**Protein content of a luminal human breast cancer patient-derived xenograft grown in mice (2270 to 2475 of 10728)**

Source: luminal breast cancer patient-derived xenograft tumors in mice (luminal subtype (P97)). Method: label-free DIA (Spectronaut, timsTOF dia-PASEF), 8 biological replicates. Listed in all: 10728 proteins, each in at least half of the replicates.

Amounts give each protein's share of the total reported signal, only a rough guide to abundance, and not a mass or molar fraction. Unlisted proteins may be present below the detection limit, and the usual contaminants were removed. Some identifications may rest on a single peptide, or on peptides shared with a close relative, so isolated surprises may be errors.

- USP47  57 ppm
- CC2D1A  57 ppm
- EEA1  57 ppm
- Lpp from Mus musculus  57 ppm
- GLRX  57 ppm
- AGPS  57 ppm
- RABGGTA  57 ppm
- UQCRQ  57 ppm
- PSMD9  57 ppm
- CLIC3  57 ppm
- GSPT1  57 ppm
- COX7A2L  57 ppm
- LNPEP  57 ppm
- Cryz from Mus musculus  57 ppm
- RELA  57 ppm
- PFAS  57 ppm
- Selenop from Mus musculus  57 ppm
- RPL14  57 ppm
- REXO2  57 ppm
- Pebp1 from Mus musculus  57 ppm
- AKAP8L  57 ppm
- TIMM8B  57 ppm
- DTX3L  57 ppm
- Snapin from Mus musculus  56 ppm
- TBC1D15  56 ppm
- GCLM  56 ppm
- CHMP2A  56 ppm
- DYM  56 ppm
- ATP6V1D  56 ppm
- TMT1A  56 ppm
- SCAF8  56 ppm
- Afm from Mus musculus  56 ppm
- NUMB  56 ppm
- LSG1  56 ppm
- TUBG1  56 ppm
- ANK3  56 ppm
- EPHX2  56 ppm
- EIF2B1  56 ppm
- Mccc2 from Mus musculus  56 ppm
- HSPBP1  56 ppm
- GTF3C4  56 ppm
- PAK1  56 ppm
- ADNP  56 ppm
- Aprt from Mus musculus  56 ppm
- Hdhd2 from Mus musculus  56 ppm
- BCS1L  56 ppm
- DOCK7  56 ppm
- Rpl9 from Mus musculus  56 ppm
- LACTB  56 ppm
- RALBP1  56 ppm
- RABEP1  56 ppm
- Gatm from Mus musculus  56 ppm
- ASH2L  56 ppm
- ATP2B1  56 ppm
- LAMTOR2  56 ppm
- METTL1  55 ppm
- Znf638 from Mus musculus  55 ppm
- BCAT1  55 ppm
- SNAP23  55 ppm
- CUX1  55 ppm
- Sec31a from Mus musculus  55 ppm
- SIAE  55 ppm
- ITGB1  55 ppm
- ECSIT  55 ppm
- ZFR  55 ppm
- Mgll from Mus musculus  55 ppm
- Rbp1 from Mus musculus  55 ppm
- CNP  55 ppm
- CHI3L1  55 ppm
- HS1BP3  55 ppm
- UBR4  55 ppm
- PTPN11  55 ppm
- Atg7 from Mus musculus  55 ppm
- DCTD  55 ppm
- PSMG3  55 ppm
- SNAPIN  54 ppm
- STRN3  54 ppm
- CRYBG1  54 ppm
- NCAPG2  54 ppm
- RAB4A  54 ppm
- TSEN34  54 ppm
- SEC24A  54 ppm
- TTC1  54 ppm
- Psmb8 from Mus musculus  54 ppm
- MCMBP  54 ppm
- Swap70 from Mus musculus  54 ppm
- SLK  54 ppm
- LZTFL1  54 ppm
- NT5C3A  54 ppm
- PDCD5  54 ppm
- MRPS34  54 ppm
- SIRT3  54 ppm
- DHCR7  54 ppm
- OTUD6B  54 ppm
- MRPS27  54 ppm
- Lrpap1 from Mus musculus  54 ppm
- Hexa from Mus musculus  54 ppm
- HSBP1  54 ppm
- SLC25A13  54 ppm
- FAM136A  54 ppm
- DCK  54 ppm
- DTYMK  53 ppm
- Txnrd1 from Mus musculus  53 ppm
- H2-K1 from Mus musculus  53 ppm
- HDHD5  53 ppm
- H2-D1 from Mus musculus  53 ppm
- Col18a1 from Mus musculus  53 ppm
- PATJ  53 ppm
- GGT1  53 ppm
- SMAP2  53 ppm
- AP3M1  53 ppm
- LIG3  53 ppm
- TAOK3  53 ppm
- SELENOI  53 ppm
- REPS2  53 ppm
- Slc25a4 from Mus musculus  53 ppm
- GLB1L  53 ppm
- CSTF1  53 ppm
- ARMCX3  53 ppm
- RRP12  53 ppm
- NUP107  53 ppm
- OGT  53 ppm
- MIA2  53 ppm
- NAE1  53 ppm
- SLC35E1  53 ppm
- DCTN3  53 ppm
- SPTLC1  53 ppm
- Hebp1 from Mus musculus  53 ppm
- CISD1  53 ppm
- GTF2A1  53 ppm
- WFS1  53 ppm
- ZCCHC8  53 ppm
- MAPK13  52 ppm
- Tmod3 from Mus musculus  52 ppm
- CD44  52 ppm
- SARS2  52 ppm
- PLCB3  52 ppm
- BID  52 ppm
- ASL  52 ppm
- MRPL22  52 ppm
- PRRC2A  52 ppm
- GNAI3  52 ppm
- TMED7  52 ppm
- Cat from Mus musculus  52 ppm
- PRCP  52 ppm
- KIFBP  52 ppm
- ZNF326  52 ppm
- LSS  52 ppm
- WDR36  52 ppm
- MRPL21  52 ppm
- Cacybp from Mus musculus  52 ppm
- RALB  52 ppm
- DHX30  52 ppm
- LGALS3BP  52 ppm
- MRPL37  52 ppm
- EXOSC4  52 ppm
- MAGED2  52 ppm
- Tkfc from Mus musculus  52 ppm
- DCAF8  52 ppm
- SQLE  52 ppm
- COX20  52 ppm
- MRPL55  52 ppm
- POLR2A  52 ppm
- Manf from Mus musculus  51 ppm
- GBE1  51 ppm
- MRPS35  51 ppm
- Atp5f1d from Mus musculus  51 ppm
- RRP9  51 ppm
- EXOSC6  51 ppm
- MRPL3  51 ppm
- CTSB  51 ppm
- MCEE  51 ppm
- METTL14  51 ppm
- Dnaja1 from Mus musculus  51 ppm
- BAX  51 ppm
- TRIP11  51 ppm
- SNTB1  51 ppm
- Cog5 from Mus musculus  51 ppm
- RPRD2  51 ppm
- BABAM1  51 ppm
- Thy1 from Mus musculus  51 ppm
- PHPT1  51 ppm
- SLC25A10  51 ppm
- POP1  51 ppm
- COMMD10  51 ppm
- GTPBP1  51 ppm
- Arpc5 from Mus musculus  51 ppm
- Lta4h from Mus musculus  51 ppm
- ADD3  51 ppm
- DDX50  51 ppm
- Setd3 from Mus musculus  51 ppm
- NUP205  51 ppm
- Epb41l1 from Mus musculus  51 ppm
- TMEM205  51 ppm
- AIF1L  51 ppm
- NCOA5  50 ppm
- NTMT1  50 ppm
- PTPN6  50 ppm
- GBA1  50 ppm
- IFIT3  50 ppm
- MRPL58  50 ppm
- APP  50 ppm
- SFXN2  50 ppm
- Plod3 from Mus musculus  50 ppm
- PTCD3  50 ppm
- UBE2L6  50 ppm